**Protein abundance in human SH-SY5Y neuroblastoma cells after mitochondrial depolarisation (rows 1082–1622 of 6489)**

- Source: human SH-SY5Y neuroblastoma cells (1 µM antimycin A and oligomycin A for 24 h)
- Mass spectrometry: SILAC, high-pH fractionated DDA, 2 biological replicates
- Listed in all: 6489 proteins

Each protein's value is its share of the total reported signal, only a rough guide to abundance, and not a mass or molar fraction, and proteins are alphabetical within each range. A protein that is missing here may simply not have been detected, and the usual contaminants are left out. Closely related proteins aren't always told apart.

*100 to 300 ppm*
- ACACA – Acetyl-CoA carboxylase 1
- ACADM – Medium-chain specific acyl-CoA dehydrogenase, mitochondrial
- ACOX1 – Peroxisomal acyl-coenzyme A oxidase 1
- ACSL1 – Long-chain-fatty-acid--CoA ligase 1
- ADNP – Activity-dependent neuroprotector homeobox protein
- ADSS2 – Adenylosuccinate synthetase isozyme 2
- AHCYL1 – S-adenosylhomocysteine hydrolase-like protein 1
- AHNAK – Neuroblast differentiation-associated protein AHNAK
- AIP – AH receptor-interacting protein
- ANK2 – Ankyrin-2
- ANXA7 – Annexin A7
- AP1B1 – AP-1 complex subunit beta-1
- AP1G1 – AP-1 complex subunit gamma-1
- APEH – Acylamino-acid-releasing enzyme
- ARF4 – ADP-ribosylation factor 4
- ARHGAP1 – Rho GTPase-activating protein 1
- ARPC3 – Actin-related protein 2/3 complex subunit 3
- ARPC5 – Actin-related protein 2/3 complex subunit 5
- ASNS – Asparagine synthetase [glutamine-hydrolyzing]
- ATAD1 – Outer mitochondrial transmembrane helix translocase
- ATL3 – Atlastin-3
- ATP5F1D – ATP synthase F(1) complex subunit delta, mitochondrial
- ATP6V1E1 – V-type proton ATPase subunit E 1
- ATRX – Transcriptional regulator ATRX
- ATXN2L – Ataxin-2-like protein
- BCAT1 – Branched-chain-amino-acid aminotransferase, cytosolic
- BLMH – Bleomycin hydrolase
- BMS1 – Ribosome biogenesis protein BMS1 homolog
- BPNT1 – 3'(2'),5'-bisphosphate nucleotidase 1
- BTF3 – Transcription factor BTF3
- BTF3L4 – Transcription factor BTF3 homolog 4
- CACNA2D1 – Voltage-dependent calcium channel subunit alpha-2/delta-1
- CAPNS1 – Calpain small subunit 1
- CARS1 – Cysteine--tRNA ligase, cytoplasmic
- CDK5 – Cyclin-dependent kinase 5
- CDK6 – Cyclin-dependent kinase 6
- CENPV – Centromere protein V
- CHAMP1 – Chromosome alignment-maintaining phosphoprotein 1
- CHERP – Calcium homeostasis endoplasmic reticulum protein
- CHMP5 – Charged multivesicular body protein 5
- CMPK1 – UMP-CMP kinase
- CNDP2 – Cytosolic non-specific dipeptidase
- CNOT1 – CCR4-NOT transcription complex subunit 1
- CNP – 2',3'-cyclic-nucleotide 3'-phosphodiesterase
- COPS3 – COP9 signalosome complex subunit 3
- COPS6 – COP9 signalosome complex subunit 6
- CORO1B – Coronin-1B
- CORO7-PAM16 – Coronin
- COX7A2 – Cytochrome c oxidase subunit 7A2, mitochondrial
- CPSF1 – Cleavage and polyadenylation specificity factor subunit 1
- CPSF2 – Cleavage and polyadenylation specificity factor subunit 2
- CRABP1 – Cellular retinoic acid-binding protein 1
- CRYZ – Quinone oxidoreductase
- CSNK2B – Casein kinase II subunit beta
- CSTB – Cystatin-B
- CSTF2T – Cleavage stimulation factor subunit 2 tau variant
- CSTF3 – Cleavage stimulation factor subunit 3
- CTBP2 – C-terminal-binding protein 2
- CTNNBL1 – Beta-catenin-like protein 1
- CUL3 – Cullin-3
- DARS2 – Aspartate--tRNA ligase, mitochondrial
- DCX
- DDT/DDTL – D-dopachrome decarboxylase
- DDX47 – Probable ATP-dependent RNA helicase DDX47
- DDX50 – ATP-dependent RNA helicase DDX50
- DECR1 – 2,4-dienoyl-CoA reductase [(3E)-enoyl-CoA-producing], mitochondrial
- DFFA – DNA fragmentation factor subunit alpha
- DHX36 – ATP-dependent DNA/RNA helicase DHX36
- DIAPH1 – Protein diaphanous homolog 1
- DNAJA2 – DnaJ homolog subfamily A member 2
- DNAJB11 – DnaJ homolog subfamily B member 11
- DNAJC9 – DnaJ homolog subfamily C member 9
- DNMT1 – DNA (cytosine-5)-methyltransferase 1
- DPM1 – Dolichol-phosphate mannosyltransferase subunit 1
- DTYMK – Thymidylate kinase
- DYNC1LI2 – Cytoplasmic dynein 1 light intermediate chain 2
- ECI1 – Enoyl-CoA delta isomerase 1, mitochondrial
- ECPAS – Proteasome adapter and scaffold protein ECM29
- EIF1AX/EIF1AY – Eukaryotic translation initiation factor 1A, X-chromosomal
- EIF2B1 – Translation initiation factor eIF2B subunit alpha
- EIF3K – Eukaryotic translation initiation factor 3 subunit K
- ELAVL3 – ELAV-like protein 3
- ELOA – Elongin-A
- ELOB – Elongin-B
- EMC1 – ER membrane protein complex subunit 1
- ENAH – Protein enabled homolog
- EPB41 – Protein 4.1
- ESYT2 – Extended synaptotagmin-2
- ETF1 – Eukaryotic peptide chain release factor subunit 1
- EWSR1 – RNA-binding protein EWS
- FAF2 – FAS-associated factor 2
- FARSA – Phenylalanine--tRNA ligase alpha subunit
- FLOT1 – Flotillin-1
- FLOT2 – Flotillin-2
- FXR2 – RNA-binding protein FXR2
- GALK1 – Galactokinase
- GEMIN5 – Gem-associated protein 5
- GFM1 – Elongation factor G, mitochondrial
- GFPT1 – Glutamine--fructose-6-phosphate aminotransferase [isomerizing] 1
- GIT1 – ARF GTPase-activating protein GIT1
- GLB1 – Beta-galactosidase
- GNA13 – Guanine nucleotide-binding protein subunit alpha-13
- GNAI2 – Guanine nucleotide-binding protein G(i) subunit alpha-2
- GNAI3 – Guanine nucleotide-binding protein G(i) subunit alpha-3
- GNL1 – Guanine nucleotide-binding protein-like 1
- GNPDA1 – Glucosamine-6-phosphate deaminase 1
- GPRIN1 – G protein-regulated inducer of neurite outgrowth 1
- GRB2 – Growth factor receptor-bound protein 2
- GRHPR – Glyoxylate reductase/hydroxypyruvate reductase
- GSR – Glutathione reductase, mitochondrial
- H1-3 – Histone H1.3
- HAT1 – Histone acetyltransferase type B catalytic subunit
- HDGFL2 – Hepatoma-derived growth factor-related protein 2
- HIBADH – 3-hydroxyisobutyrate dehydrogenase, mitochondrial
- HMGA1 – High mobility group protein HMG-I/HMG-Y
- HMGN1 – Non-histone chromosomal protein HMG-14
- HPCAL1/HPCA – Hippocalcin-like protein 1
- HSD17B11 – Estradiol 17-beta-dehydrogenase 11
- HSPBP1 – Hsp70-binding protein 1
- HTATSF1 – 17S U2 SnRNP complex component HTATSF1
- IDH3A – Isocitrate dehydrogenase [NAD] subunit alpha, mitochondrial
- IK – Protein Red
- ILVBL – 2-hydroxyacyl-CoA lyase 2
- ITGB1 – Integrin beta-1
- ITPA – Inosine triphosphate pyrophosphatase
- KIDINS220 – Kinase D-interacting substrate of 220 kDa
- KIF1A – Kinesin-like protein KIF1A
- KIF2A – Kinesin-like protein KIF2A
- KPNA2 – Importin subunit alpha-1
- KPNA3 – Importin subunit alpha-4
- KPNA4 – Importin subunit alpha-3
- KRI1 – Protein KRI1 homolog
- LANCL1 – Glutathione S-transferase LANCL1
- LASP1 – LIM and SH3 domain protein 1
- LBR – Delta(14)-sterol reductase LBR
- LIG3 – DNA ligase 3
- LIMA1 – LIM domain and actin-binding protein 1
- LIMCH1 – LIM and calponin homology domains-containing protein 1
- LSS – Lanosterol synthase
- MACROD1 – ADP-ribose glycohydrolase MACROD1
- MAP2K2 – Dual specificity mitogen-activated protein kinase kinase 2
- MAPK1 – Mitogen-activated protein kinase 1
- MARCKS – Myristoylated alanine-rich C-kinase substrate
- MCTS1 – Malignant T-cell-amplified sequence 1
- MDN1 – Midasin
- METAP1 – Methionine aminopeptidase 1
- MICAL1 – [F-actin]-monooxygenase MICAL1
- MMS19 – MMS19 nucleotide excision repair protein homolog
- MPST – 3-mercaptopyruvate sulfurtransferase
- MRE11 – Double-strand break repair protein MRE11
- MRTO4 – mRNA turnover protein 4 homolog
- MTA2 – Metastasis-associated protein MTA2
- MTAP – S-methyl-5'-thioadenosine phosphorylase
- MTOR – Serine/threonine-protein kinase mTOR
- MYDGF – Myeloid-derived growth factor
- MYG1 – MYG1 exonuclease
- MYO1C – Unconventional myosin-Ic
- MYO6 – Unconventional myosin-VI
- NAA10 – N-alpha-acetyltransferase 10
- NAMPT – Nicotinamide phosphoribosyltransferase
- NANS – N-acetylneuraminate-9-phosphate synthase
- NAXE – NAD(P)H-hydrate epimerase
- NCAPD2 – Condensin complex subunit 1
- NCAPG – Condensin complex subunit 3
- NDUFS3 – NADH dehydrogenase [ubiquinone] iron-sulfur protein 3, mitochondrial
- NMT1 – Glycylpeptide N-tetradecanoyltransferase 1
- NOC3L – Nucleolar complex protein 3 homolog
- NOL6 – Nucleolar protein 6
- NOP2 – 28S rRNA (cytosine(4447)-C(5))-methyltransferase
- NPLOC4 – Nuclear protein localization protein 4 homolog
- NSDHL – Sterol-4-alpha-carboxylate 3-dehydrogenase, decarboxylating
- NSFL1C – NSFL1 cofactor p47
- NUCB1 – Nucleobindin-1
- NUCKS1 – Nuclear ubiquitous casein and cyclin-dependent kinase substrate 1
- NUDCD3 – NudC domain-containing protein 3
- NUDT21 – Cleavage and polyadenylation specificity factor subunit 5
- NUP107 – Nuclear pore complex protein Nup107
- NUP153 – Nuclear pore complex protein Nup153
- NUP50 – Nuclear pore complex protein Nup50
- NUP85 – Nuclear pore complex protein Nup85
- NUP88 – Nuclear pore complex protein Nup88
- OPA1 – Dynamin-like GTPase OPA1, mitochondrial
- OXSR1 – Serine/threonine-protein kinase OSR1
- PABPN1 – Polyadenylate-binding protein 2
- PAPSS1 – Bifunctional 3'-phosphoadenosine 5'-phosphosulfate synthase 1
- PDCD5 – Programmed cell death protein 5
- PDCD6 – Programmed cell death protein 6
- PGAM5 – Serine/threonine-protein phosphatase PGAM5, mitochondrial
- PGLS – 6-phosphogluconolactonase
- PGM2 – Phosphopentomutase
- PHF6 – PHD finger protein 6
- PHPT1 – 14 kDa phosphohistidine phosphatase
- PIN1 – Peptidyl-prolyl cis-trans isomerase NIMA-interacting 1
- PLOD1 – Procollagen-lysine,2-oxoglutarate 5-dioxygenase 1
- PMPCA – Mitochondrial-processing peptidase subunit alpha
- PMVK – Phosphomevalonate kinase
- PNN – Pinin
- PNP – Purine nucleoside phosphorylase
- POGZ – Pogo transposable element with ZNF domain
- PPAT – Amidophosphoribosyltransferase
- PPIH – Peptidyl-prolyl cis-trans isomerase H
- PPME1 – Protein phosphatase methylesterase 1
- PPP1R7 – Protein phosphatase 1 regulatory subunit 7
- PPP2R2A – Serine/threonine-protein phosphatase 2A 55 kDa regulatory subunit B alpha isoform
- PPP2R5D – Serine/threonine-protein phosphatase 2A 56 kDa regulatory subunit delta isoform
- PPP6C – Serine/threonine-protein phosphatase 6 catalytic subunit
- PPT1 – Palmitoyl-protein thioesterase 1
- PRCP – Lysosomal Pro-X carboxypeptidase
- PRKAR2A – cAMP-dependent protein kinase type II-alpha regulatory subunit
- PRP4K – Serine/threonine-protein kinase PRP4 homolog
- PRPF4 – U4/U6 small nuclear ribonucleoprotein Prp4
- PSMB4 – Proteasome subunit beta type-4
- PSMD5 – 26S proteasome non-ATPase regulatory subunit 5
- PTCD1 – Pentatricopeptide repeat-containing protein 1, mitochondrial
- PTK7 – Inactive tyrosine-protein kinase 7
- PTMA – Prothymosin alpha
- PTPA – Serine/threonine-protein phosphatase 2A activator
- PTPN1 – Tyrosine-protein phosphatase non-receptor type 1
- PTRH2 – Peptidyl-tRNA hydrolase 2, mitochondrial
- QDPR – Dihydropteridine reductase
- RAB1B – Ras-related protein Rab-1B
- RAB3GAP2 – Rab3 GTPase-activating protein non-catalytic subunit
- RAE1 – mRNA export factor RAE1
- RALA – Ras-related protein Ral-A
- RAP1B/RAP1BL – Ras-related protein Rap-1b
- RAP1GDS1 – Rap1 GTPase-GDP dissociation stimulator 1
- RAVER1 – Ribonucleoprotein PTB-binding 1
- RBM12 – RNA-binding protein 12
- RBM3 – RNA-binding protein 3
- RECQL5 – ATP-dependent DNA helicase Q5
- RFC4 – Replication factor C subunit 4
- RPRD1B – Regulation of nuclear pre-mRNA domain-containing protein 1B
- RRS1 – Ribosome biogenesis regulatory protein homolog
- RTN1 – Reticulon-1
- SACM1L – Phosphatidylinositol-3-phosphatase SAC1
- SAP18 – Histone deacetylase complex subunit SAP18
- SARM1 – NAD(+) hydrolase SARM1
- SCAMP3 – Secretory carrier-associated membrane protein 3
- SCFD1 – Sec1 family domain-containing protein 1
- SCO1 – Protein SCO1 homolog, mitochondrial
- SCP2 – Sterol carrier protein 2
- SCRIB – Protein scribble homolog
- SEC11A – Signal peptidase complex catalytic subunit SEC11A
- SEC23A – Protein transport protein Sec23A
- SEC23IP – SEC23-interacting protein
- SERPINB6 – Serpin B6
- SF3B5 – Splicing factor 3B subunit 5
- SGPL1 – Sphingosine-1-phosphate lyase 1
- SH3GLB2 – Endophilin-B2
- SIN3A – Paired amphipathic helix protein Sin3a
- SKIC3 – Superkiller complex protein 3
- SLC25A1 – Tricarboxylate transport protein, mitochondrial
- SLC25A24 – Mitochondrial adenyl nucleotide antiporter SLC25A24
- SLTM – SAFB-like transcription modulator
- SMARCB1 – SWI/SNF-related matrix-associated actin-dependent regulator of chromatin subfamily B member 1
- SNRPB2 – U2 small nuclear ribonucleoprotein B''
- SPAG9
- SPTBN2 – Spectrin beta chain, non-erythrocytic 2
- SRC – Proto-oncogene tyrosine-protein kinase Src
- SRM – Spermidine synthase
- SRPRA – Signal recognition particle receptor subunit alpha
- SRPRB – Signal recognition particle receptor subunit beta
- SRSF5 – Serine/arginine-rich splicing factor 5
- SSR4 – Translocon-associated protein subunit delta
- STAG2 – Cohesin subunit SA-2
- SUPT6H – Transcription elongation factor SPT6
- SYMPK – Symplekin
- TAF15 – TATA-binding protein-associated factor 2N
- TAGLN3 – Transgelin-3
- TBL2 – Transducin beta-like protein 2
- TBL3 – Transducin beta-like protein 3
- TCEA1 – Transcription elongation factor A protein 1
- TCF4 – Transcription factor 4
- TFAM – Transcription factor A, mitochondrial
- THOC2 – THO complex subunit 2
- THOP1 – Thimet oligopeptidase
- TLN2 – Talin-2
- TMED4 – Transmembrane emp24 domain-containing protein 4
- TMEM33 – Transmembrane protein 33
- TMOD3 – Tropomodulin-3
- TNPO2 – Transportin-2
- TOR1AIP1 – Torsin-1A-interacting protein 1
- TPD52L2 – Tumor protein D54
- TPM1 – Tropomyosin 1
- TRA2A – Transformer-2 protein homolog alpha
- TRIM4 – E3 ubiquitin-protein ligase TRIM4
- TRIP12 – E3 ubiquitin-protein ligase TRIP12
- TRIP13 – Pachytene checkpoint protein 2 homolog
- TRMT10C – tRNA methyltransferase 10 homolog C
- TSNAX – Translin-associated protein X
- TSR1 – Pre-rRNA-processing protein TSR1 homolog
- TUBB4A – Tubulin beta-4A chain
- TUBG1/TUBG2 – Tubulin gamma-1 chain
- TXNDC17 – Thioredoxin domain-containing protein 17
- UBA3 – NEDD8-activating enzyme E1 catalytic subunit
- UBA52/UBC – Ubiquitin-ribosomal protein eL40 fusion protein
- UBE2D3 – Ubiquitin-conjugating enzyme E2 D3
- UBE2M – NEDD8-conjugating enzyme Ubc12
- UBQLN2 – Ubiquilin-2
- UBXN1 – UBX domain-containing protein 1
- UCHL5 – Ubiquitin carboxyl-terminal hydrolase
- UGDH – UDP-glucose 6-dehydrogenase
- UMPS – Uridine 5'-monophosphate synthase
- UNC45A – Protein unc-45 homolog A
- VPS13C – Intermembrane lipid transfer protein VPS13C
- VTA1 – Vacuolar protein sorting-associated protein VTA1 homolog
- WBP11 – WW domain-binding protein 11
- WDR12 – Ribosome biogenesis protein WDR12
- WDR18 – WD repeat-containing protein 18
- WDR3 – WD repeat-containing protein 3
- WDR36 – WD repeat-containing protein 36
- WDR43 – WD repeat-containing protein 43
- WDR5 – WD repeat-containing protein 5
- XPOT – Exportin-T
- YKT6 – Synaptobrevin homolog YKT6
- YLPM1 – YLP motif-containing protein 1
- ZC3HAV1 – Zinc finger CCCH-type antiviral protein 1
- ZC3HAV1L – Zinc finger CCCH-type antiviral protein 1-like
- ZNF326 – DBIRD complex subunit ZNF326
- ZNF638 – Zinc finger protein 638

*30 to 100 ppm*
- ADRM1 – Proteasomal ubiquitin receptor ADRM1
- AFDN – Afadin
- AFG3L2 – Mitochondrial inner membrane m-AAA protease component AFG3L2
- AGK – Acylglycerol kinase, mitochondrial
- AGL – Glycogen debranching enzyme
- AHCTF1 – Protein ELYS
- AP1M1 – AP-1 complex subunit mu-1
- AP3B1 – AP-3 complex subunit beta-1
- AP3B2 – AP-3 complex subunit beta-2
- AP3M1 – AP-3 complex subunit mu-1
- APPL1 – DCC-interacting protein 13-alpha
- ARHGEF1 – Rho guanine nucleotide exchange factor 1
- ARL3 – ADP-ribosylation factor-like protein 3
- ARL8A – ADP-ribosylation factor-like protein 8A
- ASAH1 – Acid ceramidase
- ATP1A1 – Sodium/potassium-transporting ATPase subunit alpha-1
- ATP5F1EP2/ATP5F1E – ATP synthase subunit epsilon-like protein, mitochondrial
- ATP5ME – ATP synthase F(0) complex subunit e, mitochondrial
- ATP5PF – ATP synthase peripheral stalk subunit F6, mitochondrial
- ATP6V1C1 – V-type proton ATPase subunit C 1
- ATP6V1G1 – V-type proton ATPase subunit G 1
- ATP6V1H – V-type proton ATPase subunit H
- BCAS2 – Pre-mRNA-splicing factor SPF27
- BOP1 – Ribosome biogenesis protein BOP1
- BSG – Basigin
- BZW2 – eIF5-mimic protein 1
- CAMK4 – Calcium/calmodulin-dependent protein kinase type IV
- CAPZA2 – F-actin-capping protein subunit alpha-2
- CARM1 – Histone-arginine methyltransferase CARM1
- CAT – Catalase
- CDC42BPB – Serine/threonine-protein kinase MRCK beta
- CDH2 – Cadherin-2
- CFL2 – Cofilin-2
- CHCHD2/CHCHD2P9 – Coiled-coil-helix-coiled-coil-helix domain-containing protein 2
- CHMP2A – Charged multivesicular body protein 2a
- CHTOP – Chromatin target of PRMT1 protein
- CIAPIN1 – Anamorsin
- CLNS1A – Methylosome subunit pICln
- CNBP – CCHC-type zinc finger nucleic acid binding protein
- CNRIP1 – CB1 cannabinoid receptor-interacting protein 1
- COMT – Catechol O-methyltransferase
- COPS5 – COP9 signalosome complex subunit 5
- COPZ1 – Coatomer subunit zeta-1
- CPD – Carboxypeptidase D
- CRK – Adapter molecule crk
- CRKL – Crk-like protein
- CSTF1 – Cleavage stimulation factor subunit 1
- CTCF – Transcriptional repressor CTCF
- CTR9 – RNA polymerase-associated protein CTR9 homolog
- CYB5A – Cytochrome b5
- CYB5B – Cytochrome b5 type B
- CYC1 – Cytochrome c1, heme protein, mitochondrial
- CYRIB – CYFIP-related Rac1 interactor B
- DCPS – m7GpppX diphosphatase
- DCXR – L-xylulose reductase
- DDX27 – Probable ATP-dependent RNA helicase DDX27
- DNMT3A – DNA (cytosine-5)-methyltransferase 3A
- DNPH1 – 5-hydroxymethyl-dUMP N-hydrolase
- DPF2 – Zinc finger protein ubi-d4
- DPP7 – Dipeptidyl peptidase 2
- DRG1 – Developmentally-regulated GTP-binding protein 1
- EIF3J – Eukaryotic translation initiation factor 3 subunit J
- ELAC2 – Zinc phosphodiesterase ELAC protein 2
- ELP1 – Elongator complex protein 1
- EMD – Emerin
- EMG1 – Ribosomal RNA small subunit methyltransferase NEP1
- ENOPH1 – Enolase-phosphatase E1
- ERLIN2 – Erlin-2
- EXOC4 – Exocyst complex component 4
- FDXR – NADPH:adrenodoxin oxidoreductase, mitochondrial
- FIP1L1 – Pre-mRNA 3'-end-processing factor FIP1
- FIS1 – Mitochondrial fission 1 protein
- FKBP2 – Peptidyl-prolyl cis-trans isomerase FKBP2
- FLII – Protein flightless-1 homolog
- FOCAD – Focadhesin
- FSD1 – Fibronectin type III and SPRY domain-containing protein 1
- FTO – Alpha-ketoglutarate-dependent dioxygenase FTO
- GBA1 – Lysosomal acid glucosylceramidase
- GGCT – Gamma-glutamylcyclotransferase
- GMFB – Glia maturation factor beta
- GNG5 – Guanine nucleotide-binding protein G(I)/G(S)/G(O) subunit gamma-5
- GNG8 – Guanine nucleotide-binding protein G(I)/G(S)/G(O) subunit gamma-8
- GSDME – Gasdermin-E
- GSN – Gelsolin
- GSS – Glutathione synthetase
- GTF2F2 – General transcription factor IIF subunit 2
- HGS – Hepatocyte growth factor-regulated tyrosine kinase substrate
- HRAS – GTPase HRas
- HSPA12A – Heat shock 70 kDa protein 12A
- IDI1 – Isopentenyl-diphosphate Delta-isomerase 1
- IMPDH1 – Inosine-5'-monophosphate dehydrogenase 1
- IRGQ – Immunity-related GTPase family Q protein
- JPT1 – Jupiter microtubule associated homolog 1
- KDSR – 3-ketodihydrosphingosine reductase
- KPNA1 – Importin subunit alpha-5
- KYAT3 – Kynurenine--oxoglutarate transaminase 3
- LAMB1 – Laminin subunit beta-1
- LAMTOR1 – Ragulator complex protein LAMTOR1
- LARP7 – La-related protein 7
- LDAH – Lipid droplet-associated hydrolase
- LPCAT2 – Lysophosphatidylcholine acyltransferase 2
- MAP1S – Microtubule-associated protein 1S
- MAPT – Microtubule-associated protein tau
- MAT2B – Methionine adenosyltransferase 2 subunit beta
- MCCC2 – Methylcrotonoyl-CoA carboxylase beta chain, mitochondrial
- ME1 – NADP-dependent malic enzyme
- MGST3 – Glutathione S-transferase 3, mitochondrial
- MRPL15 – Large ribosomal subunit protein uL15m
- NAE1 – NEDD8-activating enzyme E1 regulatory subunit
- NCAPH – Condensin complex subunit 2
- NDUFA4 – Cytochrome c oxidase subunit NDUFA4
- NDUFA8 – NADH dehydrogenase [ubiquinone] 1 alpha subcomplex subunit 8
- NDUFA9 – NADH dehydrogenase [ubiquinone] 1 alpha subcomplex subunit 9, mitochondrial
- NDUFAB1 – Acyl carrier protein, mitochondrial
- NDUFB10 – NADH dehydrogenase [ubiquinone] 1 beta subcomplex subunit 10
- NDUFS2 – NADH dehydrogenase [ubiquinone] iron-sulfur protein 2, mitochondrial
- NDUFV1 – NADH dehydrogenase [ubiquinone] flavoprotein 1, mitochondrial
- NELFB – Negative elongation factor B
- NHLRC2 – NHL repeat-containing protein 2
- NIT2 – Omega-amidase NIT2
- NPY – Pro-neuropeptide Y
- NT5C1A – Cytosolic 5'-nucleotidase 1A
- NXF1 – Nuclear RNA export factor 1
- OGDH – 2-oxoglutarate dehydrogenase complex component E1
- PC – Pyruvate carboxylase, mitochondrial
- PCBP3 – Poly(rC)-binding protein 3
- PCK2 – Phosphoenolpyruvate carboxykinase [GTP], mitochondrial
- PCNP – PEST proteolytic signal-containing nuclear protein
- PCOLCE – Procollagen C-endopeptidase enhancer 1
- PCYOX1 – Prenylcysteine oxidase 1
- PDE12 – 2',5'-phosphodiesterase 12
- PDLIM5 – PDZ and LIM domain protein 5
- PDXK – Pyridoxal kinase
- PELP1 – Proline-, glutamic acid- and leucine-rich protein 1
- PFDN1 – Prefoldin subunit 1
- PFDN5 – Prefoldin subunit 5
- PGM3 – Phosphoacetylglucosamine mutase
- PHF5A – PHD finger-like domain-containing protein 5A
- PHOX2A – Paired mesoderm homeobox protein 2A
- PLD3 – 5'-3' exonuclease PLD3
- PLIN3 – Perilipin-3
- POLR2H – DNA-directed RNA polymerases I, II, and III subunit RPABC3
- PPIL1 – Peptidyl-prolyl cis-trans isomerase-like 1
- PPM1A – Protein phosphatase 1A
- PPP1CB – Serine/threonine-protein phosphatase PP1-beta catalytic subunit
- PPP1R8 – Nuclear inhibitor of protein phosphatase 1
- PPP2R5E – Serine/threonine-protein phosphatase 2A 56 kDa regulatory subunit epsilon isoform
- PPP6R3 – Serine/threonine-protein phosphatase 6 regulatory subunit 3
- PRKACA – cAMP-dependent protein kinase catalytic subunit alpha
- PRPF38A – Pre-mRNA-splicing factor 38A
- PRPS1 – Ribose-phosphate pyrophosphokinase 1
- PRRC2C – Protein PRRC2C
- PRXL2A – Peroxiredoxin-like 2A
- PSPC1 – Paraspeckle component 1
- PTMS – Parathymosin
- PTPN11 – Tyrosine-protein phosphatase non-receptor type 11
- PTPN23 – Tyrosine-protein phosphatase non-receptor type 23
- PUM3 – Pumilio homolog 3
- RAB35 – Ras-related protein Rab-35
- RAB3GAP1 – Rab3 GTPase-activating protein catalytic subunit
- RALGAPB – Ral GTPase-activating protein subunit beta
- RCN2 – Reticulocalbin-2
- RFC2 – Replication factor C subunit 2
- RFC3 – Replication factor C subunit 3
- RHEB – GTP-binding protein Rheb
- RHOT2 – Mitochondrial Rho GTPase 2
- RNMT – mRNA cap guanine-N(7) methyltransferase
- RPA3 – Replication protein A 14 kDa subunit
- RPF2 – Ribosome production factor 2 homolog
- RSF1 – Remodeling and spacing factor 1
- SAMM50 – Sorting and assembly machinery component 50 homolog
- SEC16A – Protein transport protein Sec16A
- SEH1L – Nucleoporin SEH1
- SF3B6 – Splicing factor 3B subunit 6
- SH3BGRL3 – SH3 domain-binding glutamic acid-rich-like protein 3
- SH3GL1 – Endophilin-A2
- SKIC8 – Superkiller complex protein 8
- SLC25A4 – ADP/ATP translocase 1
- SMAP – Small acidic protein
- SMARCA1 – SWI/SNF-related matrix-associated actin-dependent regulator of chromatin subfamily A member 1
- SNRPC – U1 small nuclear ribonucleoprotein C
- SNX2 – Sorting nexin-2
- SNX27 – Sorting nexin-27
- SNX3 – Sorting nexin-3
- SRSF11 – Serine/arginine-rich splicing factor 11
- STAT1 – Signal transducer and activator of transcription 1-alpha/beta
- STAU1 – Double-stranded RNA-binding protein Staufen homolog 1
- STK24 – Serine/threonine-protein kinase 24
- STRA6 – Receptor for retinol uptake STRA6
- STRBP – Spermatid perinuclear RNA-binding protein
- SUCLA2 – Succinate--CoA ligase [ADP-forming] subunit beta, mitochondrial
- SUCLG1 – Succinate--CoA ligase [ADP/GDP-forming] subunit alpha, mitochondrial
- SUGP2 – SURP and G-patch domain-containing protein 2
- SUMO1 – Small ubiquitin-related modifier 1
- SURF4 – Surfeit locus protein 4
- TBCE – Tubulin-specific chaperone E
- TEX10 – Testis-expressed protein 10
- TFG – Protein TFG
- TMED7 – Transmembrane emp24 domain-containing protein 7
- TMSB4X – Thymosin beta-4
- TMT1A – Thiol S-methyltransferase TMT1A
- TOMM22 – Mitochondrial import receptor subunit TOM22 homolog
- TOMM34 – Mitochondrial import receptor subunit TOM34
- TOMM40 – Mitochondrial import receptor subunit TOM40 homolog
- TRIR – Telomerase RNA component interacting RNase
- TRRAP – Transformation/transcription domain associated protein
- TTLL12 – Tubulin--tyrosine ligase-like protein 12
- TXNL1 – Thioredoxin-like protein 1
- UBE3A – Ubiquitin-protein ligase E3A
- UBR5 – E3 ubiquitin-protein ligase UBR5
- UNC13D – Protein unc-13 homolog D
- UTP14A – U3 small nucleolar RNA-associated protein 14 homolog A
- UTP18 – U3 small nucleolar RNA-associated protein 18 homolog
- UTP20 – Small subunit processome component 20 homolog
- VPS26A – Vacuolar protein sorting-associated protein 26A
- VPS29 – Vacuolar protein sorting-associated protein 29
- WDR82 – WD repeat-containing protein 82
- XAB2 – Pre-mRNA-splicing factor SYF1
- YTHDC1 – YTH domain-containing protein 1
- ZFR – Zinc finger RNA-binding protein
- ZW10 – Centromere/kinetochore protein zw10 homolog